I79_008637 (UTP--glucose-1-phosphate uridylyltransferase) in Cricetulus griseus [G3HDQ1]

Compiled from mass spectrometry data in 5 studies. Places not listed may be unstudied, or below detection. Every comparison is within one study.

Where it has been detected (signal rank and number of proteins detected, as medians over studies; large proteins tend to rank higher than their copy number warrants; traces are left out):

CHO-K1 cells  #1100 of 4400 (3 studies, 490 to 1600)
CHO-K1GS cells  #2400 of 4700 (1 study)

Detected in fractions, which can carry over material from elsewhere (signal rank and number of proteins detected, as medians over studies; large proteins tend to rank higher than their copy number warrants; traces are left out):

CHO cells, culture medium  #280 of 1400 (1 study)
CHO cells, subcellular fractions pooled  #950 of 4600 (1 study)